**Cricetulus griseus I79_018980 (Guanine nucleotide-binding protein G(I)/G(S)/G(T) subunit beta-2)**

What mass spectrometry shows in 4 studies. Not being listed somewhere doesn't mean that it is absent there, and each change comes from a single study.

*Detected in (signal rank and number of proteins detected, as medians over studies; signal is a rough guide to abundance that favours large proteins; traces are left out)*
- CHO-K1 cells; rank 1700 of 4400 (3 studies, 1100 to 1900)
- CHO-K1GS cells; rank 3100 of 4700 (1 study)

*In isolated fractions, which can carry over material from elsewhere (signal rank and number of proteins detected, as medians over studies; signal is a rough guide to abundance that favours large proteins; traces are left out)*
- CHO cells, subcellular fractions pooled; rank 580 of 4600 (1 study)